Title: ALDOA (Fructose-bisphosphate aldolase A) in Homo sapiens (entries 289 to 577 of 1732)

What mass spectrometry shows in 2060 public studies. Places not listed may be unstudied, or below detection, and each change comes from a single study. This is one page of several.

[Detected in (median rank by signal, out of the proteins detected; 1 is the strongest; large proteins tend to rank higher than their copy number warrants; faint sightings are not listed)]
• Huh7 cells (Homo sapiens with Zika virus); rank 20 of 1800 (1 study)
• memory T cells; rank 35 of 5500 (1 study)
• HFE145 cells; rank 23 of 2400 (1 study)
• alveolar type 2 epithelial cells; rank 24 of 2600 (1 study)
• olfactory bulb; rank 26 of 3000 (2 studies, 13 to 39)
• HFF-1 cells (Homo sapiens with Monkeypox virus); rank 26 of 3000 (1 study)
• EGI-1 cells; rank 36 of 5800 (1 study)
• cerebellum; rank 29 of 3700 (5 studies, 20 to 74)
• bone marrow mesenchymal stem cells; rank 30 of 4000 (3 studies, 17 to 96)
• lung tumor; rank 33 of 4700 (5 studies, 16 to 42)
• HEK293T cells; rank 33 of 4700 (50 studies, middle half 23 to 58)
• differentiated neural progenitor cells; rank 37 of 5900 (1 study)
• colon organoids; rank 28 of 3300 (3 studies, 27 to 47)
• urothelial cells (Homo sapiens with BK polyomavirus); rank 42 of 7500 (1 study)
• PC-3 and PC-3M cells; rank 25 of 2600 (1 study)
• RD cells (Homo sapiens with Enterovirus A71); rank 25 of 2600 (1 study)
• left ventricle; rank 34 of 4700 (4 studies, 17 to 50)
• lymphoblastoid cells; rank 30 of 3600 (2 studies, 28 to 31)
• OE19 cells; rank 28 of 3200 (1 study)
• B-ALL cells; rank 21 of 1800 (1 study)
• podocytes; rank 26 of 2700 (2 studies, 22 to 29)
• LS174T cells; rank 34 of 4700 (2 studies, 15 to 53)
• urothelial cells; rank 43 of 7500 (1 study)
• A549 cells; rank 39 of 6200 (33 studies, middle half 31 to 60)
• dermal lymphatic endothelial cells; rank 34 of 4600 (1 study)
• SK-N-SH cells (Homo sapiens with Severe acute respiratory syndrome coronavirus 2); rank 34 of 4600 (1 study)
• BE(2)-C cells; rank 37 of 5400 (2 studies, 17 to 57)
• cardiac endothelial cells; rank 46 of 8400 (1 study)
• HMEC-1 cells; rank 29 of 3300 (1 study)
• CD3+ T cells; rank 28 of 3100 (1 study)
• colorectal tumor; rank 32 of 4000 (5 studies, 21 to 55)
• WPMY-1 cells; rank 28 of 3100 (1 study)
• brown adipocytes; rank 28 of 3100 (1 study)
• bone marrow; rank 32 of 3800 (2 studies, 24 to 39)
• ERα-CALUX cells; rank 35 of 4700 (1 study)
• HepG2 cells; rank 39 of 5800 (21 studies, middle half 23 to 53)
• colon cancer cells; rank 40 of 6100 (1 study)
• RPE1 cells; rank 28 of 3000 (6 studies, 20 to 42)
• LPS141 cells; rank 42 of 6600 (1 study)
• HEK293 cells; rank 38 of 5300 (54 studies, middle half 28 to 68)
• tumor-associated macrophages; rank 36 of 4700 (2 studies, 24 to 47)
• temporal lobe; rank 32 of 3800 (1 study)
• thymus; rank 29 of 3100 (1 study)
• ARPE-19 cells; rank 42 of 6600 (2 studies, 33 to 52)
• RERF-LC-KJ cells; rank 30 of 3300 (1 study)
• SeAx cells; rank 31 of 3500 (1 study)
• mobilized peripheral blood CD34+ cells; rank 48 of 8300 (1 study)
• PSN1 cells; rank 50 of 8900 (1 study)
• peripheral blood mononuclear cells; rank 41 of 5900 (5 studies, 18 to 62)
• HAP1 cells; rank 45 of 7100 (11 studies, middle half 37 to 89)
• Huh7 cells; rank 44 of 6500 (14 studies, middle half 33 to 62)
• cancer cell lines; rank 46 of 6900 (2 studies, 36 to 55)
• pheochromocytoma cells; rank 33 of 3600 (1 study)
• Ewing sarcoma xenograft tumors (Homo sapiens with Mus musculus); rank 41 of 5600 (1 study)
• BeWo b30 cells; rank 35 of 4000 (1 study)
• brainstem; rank 35 of 4000 (1 study)
• ABC-1 cells; rank 32 of 3300 (1 study)
• SK-MEL-239 cells; rank 38 of 4700 (1 study)
• interventricular septum; rank 41 of 5400 (1 study)
• CD8+ T cells; rank 27 of 2400 (4 studies, 19 to 42)
• MelJuSo cells; rank 40 of 5000 (2 studies, 26 to 53)
• Huh-7 Lunet cells; rank 29 of 2700 (1 study)
• BEAS-2B cells; rank 28 of 2500 (3 studies, 26 to 96)
• SCC13 cells; rank 37 of 4400 (1 study)
• SK-N-BE(2) cells; rank 46 of 6600 (2 studies, 18 to 73)
• T-ALL cells; rank 39 of 4800 (2 studies, 30 to 48)
• naive B cells; rank 32 of 3300 (2 studies, 30 to 35)
• bone marrow mesenchymal stromal cells; rank 40 of 4800 (2 studies, 32 to 47)
• sperm; rank 29 of 2600 (9 studies, middle half 19 to 35)
• OMM2.5 cells; rank 33 of 3400 (1 study)
• ovarian carcinoma; rank 38 of 4400 (1 study)
• jejunal enteroids; rank 47 of 6700 (1 study)
• skin fibroblasts; rank 36 of 3900 (10 studies, middle half 28 to 42)
• maternal-fetal contact region; rank 20 of 1200 (1 study)
• luminal progenitor cells; rank 44 of 5800 (1 study)
• OCI-AML3 cells; rank 38 of 4300 (3 studies, 15 to 270)
• articular chondrocytes; rank 36 of 4000 (2 studies, 23 to 50)
• patient-derived glioblastoma cells; rank 37 of 4100 (1 study)
• SQ20B cells; rank 33 of 3200 (1 study)
• intestinal epithelial cell monolayers; rank 43 of 5500 (1 study)
• oral squamous cell carcinoma tissue; rank 24 of 1700 (1 study)
• coronary artery smooth muscle cells; rank 37 of 4000 (1 study)
• MEG-01 cells; rank 50 of 7300 (2 studies, 37 to 63)
• NLF cells; rank 35 of 3600 (1 study)
• A549-hACE2 cells; rank 48 of 6700 (1 study)
• SW480 cells; rank 48 of 6700 (8 studies, middle half 35 to 59)
• brain microvascular endothelial cells; rank 41 of 4900 (5 studies, 32 to 54)
• MCF7-TR cells; rank 21 of 1300 (1 study)
• A1847 cells; rank 39 of 4400 (1 study)
• NT2 cells; rank 46 of 6100 (2 studies, 39 to 53)
• HMC3 cells; rank 53 of 8100 (2 studies, 33 to 73)
• HFF-1 cells (Homo sapiens with Human betaherpesvirus 5); rank 42 of 5100 (1 study)
• lens; rank 18 of 880 (2 studies, 16 to 19)
• umbilical vein endothelial cells; rank 38 of 4100 (6 studies, 21 to 83)
• MM.1S cells; rank 44 of 5600 (8 studies, middle half 24 to 82)
• heart left ventricle; rank 33 of 3100 (5 studies, 24 to 470)
• naive pluripotent stem cells; rank 39 of 4300 (1 study)
• acute myeloid leukemia cells; rank 39 of 4300 (1 study)
• peripheral blood leukocytes; rank 38 of 4100 (1 study)
• AMO-1 cells; rank 38 of 3900 (2 studies, 15 to 60)
• MDA-MB-231 cells; rank 38 of 4100 (40 studies, middle half 31 to 61)
• H1688 cells; rank 28 of 2200 (1 study)
• myocardium; rank 32 of 2800 (1 study)
• WaGa cells (Homo sapiens with Merkel cell polyomavirus); rank 39 of 4200 (1 study)
• HUVEC; rank 47 of 6000 (7 studies, 17 to 63)
• pancreatic ductal adenocarcinoma xenograft (Homo sapiens with Mus musculus); rank 32 of 2800 (1 study)
• NCI-H1650 cells; rank 35 of 3300 (1 study)
• right atrial appendage; rank 38 of 3900 (1 study)
• Huh7 cells (Homo sapiens with Severe acute respiratory syndrome coronavirus 2); rank 46 of 5900 (2 studies, 43 to 50)
• OCI-Ly1 cells; rank 54 of 7900 (1 study)
• platelets; rank 34 of 3100 (7 studies, 2 to 63)
• A549-hACE2 cells (Homo sapiens with Severe acute respiratory syndrome coronavirus 2); rank 50 of 6700 (1 study)
• HK-2 cells; rank 42 of 4600 (2 studies, 36 to 47)
• SCaBER cells; rank 45 of 5400 (1 study)
• cerebral organoids; rank 45 of 5400 (9 studies, middle half 26 to 92)
• KMS-34 cells; rank 42 of 4700 (1 study)
• breast tumor; rank 35 of 3200 (9 studies, middle half 22 to 41)
• retinal pigment epithelium; rank 52 of 7100 (1 study)
• Hep3B2.1-7 cells; rank 50 of 6600 (1 study)
• valve interstitial cells; rank 54 of 7600 (1 study)
• KKU-100 cells; rank 7 of 130 (1 study)
• GP2d cells; rank 49 of 6200 (1 study)
• right ventricle myocardium; rank 32 of 2600 (1 study)
• OVSAHO cells; rank 44 of 5000 (1 study)
• A549 cells (Homo sapiens with Influenza A virus); rank 52 of 7100 (4 studies, 33 to 130)
• A431 cells; rank 49 of 6200 (4 studies, 17 to 510)
• regulatory T cells; rank 35 of 3100 (1 study)
• glioblastoma; rank 37 of 3400 (8 studies, middle half 26 to 50)
• 22Rv1 cells; rank 45 of 5100 (9 studies, middle half 40 to 50)
• HT-29 cells; rank 54 of 7100 (6 studies, 12 to 360)
• spleen; rank 36 of 3200 (1 study)
• DKFZ-BT66 cells; rank 48 of 5700 (1 study)
• RMG-1 cells; rank 32 of 2500 (1 study)
• anterior lens capsule; rank 47 of 5500 (1 study)
• RD cells; rank 56 of 7700 (2 studies, 53 to 59)
• PC-3 cells; rank 46 of 5200 (11 studies, middle half 30 to 60)
• iPS cells; rank 37 of 3400 (5 studies, 17 to 54)
• Caco-2 cells (Homo sapiens with Severe acute respiratory syndrome coronavirus 2); rank 46 of 5100 (4 studies, 36 to 74)
• NBL-S cells; rank 40 of 3900 (1 study)
• conventional CD4+ T cells; rank 35 of 3000 (1 study)
• MO3.13 cells; rank 28 of 1800 (4 studies, 16 to 54)
• LX-2 cells; rank 55 of 7300 (2 studies, 49 to 61)
• A549 cells (Homo sapiens with Severe acute respiratory syndrome coronavirus 2); rank 41 of 4100 (4 studies, 24 to 58)
• iris; rank 34 of 2800 (1 study)
• MOLT-4 cells; rank 48 of 5600 (2 studies, 27 to 70)
• LN-18 cells; rank 31 of 2300 (1 study)
• fibroblasts (Homo sapiens with human cytomegalovirus); rank 53 of 6600 (1 study)
• BT-474 cells; rank 50 of 5800 (4 studies, 21 to 81)
• brainstem organoids; rank 36 of 3000 (1 study)
• colon goblet cells; rank 54 of 6800 (1 study)
• GSC456 glioblastoma stem cells; rank 55 of 7000 (1 study)
• pericytes; rank 53 of 6500 (1 study)
• H1944 cells; rank 34 of 2700 (1 study)
• tumor interstitial fluid; rank 24 of 1400 (2 studies, 23 to 26)
• AGS cells; rank 48 of 5300 (3 studies, 38 to 48)
• hepatic stellate cells; rank 53 of 6400 (1 study)
• ES-2 cells; rank 46 of 4800 (1 study)
• LN-229 cells; rank 30 of 2000 (2 studies, 29 to 30)
• SU-DIPGXIII cells; rank 34 of 2600 (1 study)
• iPSC-derived midbrain dopaminergic neurons; rank 55 of 6800 (2 studies, 22 to 88)
• neuroepithelial stem cells; rank 38 of 3200 (1 study)
• OKF6/TERT1 cells; rank 43 of 4100 (1 study)
• substantia nigra; rank 38 of 3200 (4 studies, 33 to 41)
• intermediate monocytes; rank 43 of 4100 (1 study)
• prostate tumor xenograft; rank 26 of 1500 (1 study)
• epithelial cells; rank 36 of 2900 (1 study)
• testicular peritubular cells; rank 23 of 1200 (1 study)
• liver sinusoidal endothelial cells; rank 56 of 6800 (1 study)
• ovarian clear cell carcinoma cells; rank 53 of 6100 (1 study)
• renal proximal tubular epithelial cells; rank 59 of 7500 (1 study)
• monocyte-derived macrophages; rank 40 of 3400 (11 studies, middle half 27 to 58)
• OVCAR-8 cells; rank 44 of 4100 (2 studies, 35 to 53)
• medulla oblongata; rank 37 of 2900 (1 study)
• MCF7 and T47D cells; rank 59 of 7400 (1 study)
• SNU-475 cells; rank 22 of 1000 (1 study)
• QH cells; rank 41 of 3500 (1 study)
• Calu-3 cells; rank 60 of 7400 (2 studies, 15 to 100)
• Huh1 cells; rank 53 of 5900 (2 studies, 48 to 58)
• LNCaP-abl cells; rank 30 of 1900 (1 study)
• pancreatic neuroendocrine neoplasm; rank 58 of 7000 (1 study)
• BT-549 cells; rank 54 of 5900 (4 studies, 37 to 62)
• H4 neuroglioma cells; rank 41 of 3500 (1 study)
• NALM-6 cells; rank 63 of 8100 (1 study)
• trophoblast stem cells; rank 50 of 5200 (2 studies, 48 to 53)
• breast cell lines; rank 34 of 2300 (1 study)
• Huh7 cells (Homo sapiens with Dengue virus); rank 30 of 1800 (1 study)
• retina; rank 45 of 4100 (2 studies, 34 to 56)
• renal proximal tubular epithelial cells (Homo sapiens with BK polyomavirus); rank 61 of 7500 (1 study)
• QBI-293 cells; rank 59 of 7000 (1 study)
• HaCaT cells; rank 34 of 2300 (10 studies, middle half 30 to 59)
• OVCAR-3 cells; rank 61 of 7300 (3 studies, 30 to 65)
• CD8+ CAR-T cells; rank 57 of 6400 (1 study)
• HPAC cells; rank 35 of 2400 (3 studies, 29 to 54)
• IMR-90 cells; rank 62 of 7500 (1 study)
• LNCaP cells; rank 51 of 5000 (8 studies, middle half 38 to 74)
• Huh7 cells (Homo sapiens with MERS coronavirus); rank 60 of 6900 (1 study)
• SW620 cells; rank 52 of 5000 (6 studies, 28 to 110)
• T47D cells; rank 48 of 4300 (8 studies, middle half 28 to 63)
• T2 cells; rank 50 of 4700 (1 study)
• foreskin fibroblasts; rank 40 of 3000 (3 studies, 37 to 170)
• HPNE cells; rank 38 of 2600 (2 studies, 37 to 38)
• distal colon; rank 29 of 1600 (1 study)
• MDA-MB-435 cells; rank 33 of 2000 (1 study)
• Huh7 cells (Homo sapiens with Poliovirus); rank 31 of 1800 (1 study)
• proximal colon; rank 29 of 1600 (1 study)
• patient-derived tumoroids; rank 60 of 6600 (1 study)
• HD-MB03 cells; rank 48 of 4300 (2 studies, 28 to 69)
• low-grade serous ovarian carcinoma cell lines; rank 55 of 5500 (1 study)
• NCI-H1568 cells; rank 63 of 7200 (1 study)
• umbilical cord blood; rank 35 of 2200 (1 study)
• cultured adipocytes; rank 58 of 6000 (1 study)
• melanoma; rank 65 of 7300 (3 studies, 17 to 88)
• SW480 and SW620 cells; rank 46 of 3700 (1 study)
• C-28/I2 cells; rank 47 of 3800 (1 study)
• white blood cells; rank 35 of 2100 (2 studies, 21 to 49)
• cortical organoids; rank 53 of 4800 (5 studies, 41 to 180)
• pancreatic tumor epithelium; rank 43 of 3200 (1 study)
• CD4+CCR6+ T cells; rank 54 of 5000 (1 study)
• NCI-H929 cells; rank 71 of 8500 (1 study)
• liver metastasis; rank 65 of 7000 (1 study)
• midbrain organoids; rank 52 of 4400 (2 studies, 37 to 66)
• iPSC-derived cardiomyocytes; rank 53 of 4600 (8 studies, middle half 42 to 66)
• HFFF-TERT fibroblasts (Homo sapiens with Vaccinia virus); rank 65 of 6900 (2 studies, 50 to 80)
• lentoid bodies; rank 73 of 8700 (1 study)
• iPSC-derived midbrain progenitor cells; rank 64 of 6700 (1 study)
• RC-K8 cells; rank 70 of 7800 (1 study)
• hESC-derived organoids; rank 67 of 7200 (1 study)
• fibroblasts (Homo sapiens with Murine respirovirus); rank 68 of 7300 (1 study)
• HFFF-TERT fibroblasts; rank 66 of 6900 (2 studies, 57 to 75)
• WI-38 cells; rank 40 of 2500 (1 study)
• SUM159PT cells; rank 60 of 5600 (6 studies, 20 to 87)
• head and neck squamous cell carcinoma tumor; rank 77 of 9200 (1 study)
• GAMG cells; rank 68 of 7000 (2 studies, 24 to 110)
• mammary epithelial and breast cancer cell lines; rank 53 of 4300 (1 study)
• occipital cortex; rank 50 of 3800 (1 study)
• HCA2 fibroblasts; rank 36 of 2000 (1 study)
• COR-L24 cells; rank 75 of 8500 (1 study)
• CHME3 cells; rank 50 of 3800 (1 study)
• SupT1 cells; rank 39 of 2300 (1 study)
• brain organoids (Homo sapiens with Oropouche virus); rank 59 of 5200 (1 study)
• HGEK-16 gingival keratinocytes (Homo sapiens with Aggregatibacter aphrophilus with Aggregatibacter actinomycetemcomitans); rank 47 of 3300 (1 study)
• iPSC-derived endothelial cells; rank 67 of 6700 (1 study)
• triple-negative breast cancer cells; rank 39 of 2300 (1 study)
• pericytes (Homo sapiens with Human immunodeficiency virus 1 with Severe acute respiratory syndrome coronavirus 2); rank 66 of 6500 (1 study)
• Flp-In T-REx 293 cells; rank 75 of 8300 (1 study)
• iPSC-derived astrocytes (Homo sapiens with JC polyomavirus); rank 72 of 7600 (1 study)
• CD4+ T cells; rank 43 of 2700 (5 studies, 21 to 290)
• bone marrow mesenchymal progenitor cells; rank 49 of 3500 (1 study)
• parietal cortex; rank 51 of 3700 (1 study)
• embryo; rank 29 of 1200 (1 study)
• blood platelets; rank 37 of 1900 (3 studies, 37 to 74)
• adipocytes; rank 52 of 3700 (2 studies, 41 to 62)
• KGN cells; rank 54 of 4100 (3 studies, 30 to 65)
• A673 cells; rank 66 of 5900 (2 studies, 25 to 110)
• HaCaT cells (Homo sapiens with Human alphaherpesvirus 1); rank 65 of 5800 (1 study)
• synovial fibroblasts; rank 40 of 2200 (3 studies, 10 to 170)
• tumor; rank 68 of 6200 (1 study)
• MKL-1 cells (Homo sapiens with Merkel cell polyomavirus); rank 54 of 3900 (1 study)
• U2OS cells; rank 60 of 4800 (20 studies, middle half 48 to 140)
• skin organoid epidermis; rank 73 of 7100 (1 study)
• metastatic tumor; rank 40 of 2100 (1 study)
• SK-HEP-1 cells; rank 53 of 3600 (1 study)
• pericytes (Homo sapiens with Severe acute respiratory syndrome coronavirus 2); rank 71 of 6500 (1 study)
• HGEK-16 gingival keratinocytes; rank 49 of 3100 (1 study)
• HGEK-16 gingival keratinocytes (Homo sapiens with Aggregatibacter actinomycetemcomitans); rank 51 of 3300 (1 study)
• HGEK-16 gingival keratinocytes (Homo sapiens with Aggregatibacter aphrophilus); rank 51 of 3300 (1 study)
• ChiPS4 cells; rank 55 of 3900 (1 study)
• skin mast cells; rank 48 of 2900 (1 study)
• cytotrophoblast progenitor cells; rank 48 of 2900 (1 study)
• skeletal muscle organoids; rank 27 of 920 (1 study)
• SK-N-BE(2) cells (Homo sapiens with Human alphaherpesvirus 3); rank 67 of 5600 (1 study)
• high-grade glioma; rank 53 of 3500 (2 studies, 41 to 65)
• low-density neutrophils; rank 52 of 3200 (1 study)
• neural stem cell spheroids; rank 47 of 2600 (1 study)
• organotypic epidermis; rank 75 of 6700 (1 study)
• SK-N-SH cells (Homo sapiens with West Nile virus); rank 52 of 3200 (1 study)
• coronary artery endothelial cells; rank 58 of 3900 (4 studies, 41 to 74)
• transplanted colon organoids; rank 63 of 4700 (1 study)
• HFFF2 cells (Homo sapiens with Human betaherpesvirus 5); rank 76 of 6800 (1 study)
• SGBS preadipocytes; rank 47 of 2600 (1 study)
• heart; rank 45 of 2400 (6 studies, 34 to 120)
• endometrial stromal cells; rank 33 of 1300 (1 study)
• blood neutrophils; rank 55 of 3500 (10 studies, middle half 52 to 64)
• A549 cells (Homo sapiens with Human adenovirus C serotype 5); rank 70 of 5600 (1 study)
• adipose tissue mast cells; rank 51 of 3000 (1 study)
• SK-N-SH cells (Homo sapiens with Japanese encephalitis virus); rank 53 of 3200 (1 study)
• iPSC-derived cardiomyocyte differentiation culture; rank 62 of 4400 (1 study)
• white matter; rank 42 of 2000 (6 studies, 10 to 240)
• iPSC-derived cardiac cells; rank 78 of 6800 (1 study)